# Pycr2 – Pyrroline-5-carboxylate reductase 2 in Rattus norvegicus

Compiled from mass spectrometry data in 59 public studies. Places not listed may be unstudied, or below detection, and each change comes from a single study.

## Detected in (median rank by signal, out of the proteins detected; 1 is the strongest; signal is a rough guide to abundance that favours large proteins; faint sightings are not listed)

INS-1 cells | no. 430 of 5000 (1 study)
Sertoli cells | no. 450 of 4400 (1 study)
INS-1 832/13 cells | no. 510 of 3200 (1 study)
RCS cells | no. 550 of 3400 (1 study)
spermatocytes | no. 680 of 4300 (1 study)
atrial cardiomyocytes | no. 760 of 4400 (1 study)
R28 cells | no. 950 of 4200 (1 study)
INS-1E cells | no. 1200 of 6300 (2 studies, 1100 to 1400)
astrocytes | no. 940 of 3700 (1 study)
spermatids | no. 1100 of 4200 (1 study)
cultured neuronal cells | no. 1300 of 6300 (1 study)
lateral septum | no. 1100 of 3800 (1 study)
spinal cord | no. 1300 of 5500 (4 studies, 1000 to 2600)
C6 cells | no. 690 of 1300 (1 study)
bone marrow mesenchymal stromal cells | no. 1600 of 7300 (1 study)
cortical neurons | no. 1400 of 4700 (1 study)
NR8383 macrophages | no. 740 of 1300 (1 study)
glomerulus | no. 1700 of 6200 (1 study)
thymus | no. 1400 of 3800 (1 study)
cardiomyocytes | no. 1500 of 4000 (3 studies, 870 to 2700)
oligodendrocyte precursor cells | no. 1400 of 3400 (1 study)
prostate | no. 1500 of 3900 (1 study)
NR8383 cells | no. 1500 of 3700 (2 studies, 760 to 2300)
skeletal muscle | no. 1500 of 3400 (1 study)
testis | no. 1400 of 3000 (4 studies, 1100 to 1700)
cerebellar white matter | no. 1800 of 4900 (1 study)
neurointermediate lobe of pituitary | no. 2400 of 7400 (2 studies, 1600 to 3200)
primitive heart tube | no. 2400 of 7100 (1 study)
submandibular gland | no. 2000 of 4700 (1 study)
heart primordium | no. 2500 of 7200 (1 study)
kidney tubules | no. 2200 of 5900 (1 study)
cerebral cortex | no. 1900 of 3900 (1 study)
PC12 cells | no. 1900 of 3700 (2 studies, 1200 to 2500)
cerebellum molecular layer | no. 2300 of 5100 (1 study)
brain | no. 1900 of 3500 (5 studies, 1700 to 2800)
trigeminal ganglion | no. 2500 of 4800 (1 study)
medial amygdala | no. 2500 of 4500 (1 study)
medial prefrontal cortex | no. 2600 of 4500 (1 study)
right atrium | no. 2900 of 5700 (1 study)
hippocampus | no. 2700 of 4800 (7 studies, 2200 to 2800)
nucleus accumbens | no. 3200 of 5900 (2 studies, 3000 to 3300)
frontal cortex | no. 3500 of 6700 (1 study)
kidney | no. 3300 of 5300 (2 studies, 1800 to 4800)
left atrium | no. 3500 of 5600 (1 study)
heart | no. 4300 of 6700 (1 study)

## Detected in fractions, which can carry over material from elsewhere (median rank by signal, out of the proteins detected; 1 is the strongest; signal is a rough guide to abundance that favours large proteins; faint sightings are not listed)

INS-1E cells, membranes | no. 490 of 9300 (1 study)
INS-1E cells, nucleus | no. 780 of 9300 (1 study)
spermatids, manchette | no. 470 of 1700 (1 study)
L6 myoblasts, membranes | no. 1500 of 6200 (1 study)

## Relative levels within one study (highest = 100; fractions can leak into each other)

skeletal muscle 100, testis 97, lung 22, kidney 21
angiotumoroids 100, tumor cell spheroids 96, microvascular fragment spheroids 37
fractions of INS-1E cells: membranes 100, nucleus 92, whole 41, cytoplasm 1

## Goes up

angiotumoroids of primary rat breast tumor cells co-cultured with adipose-derived microvascular fragments in low-attachment culture vs spheroids of rat adipose-derived microvascular fragments grown in low-attachment culture; angiotumoroid (tumor cells plus microvascular fragments) vs microvascular fragment spheroid: 2.7× (n=4)

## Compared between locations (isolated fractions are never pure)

Rattus norvegicus INS-1E cells; cytoplasm vs total lysate: 55× lower (n=3)
Rattus norvegicus INS-1E cells; membrane fraction vs total lysate: 2× higher (n=3)
Rattus norvegicus INS-1E cells; nucleus vs total lysate: 2.1× higher (n=3)
heart tissue of rats; left atrium vs left ventricle: 4.3× higher (n=3)
heart tissue of rats; right atrium vs right ventricle: 4.1× higher (n=3)
Rattus norvegicus; leg muscle vs kidney: 3.9× higher (n=4)
Rattus norvegicus; testis vs kidney: 4.5× higher (n=4)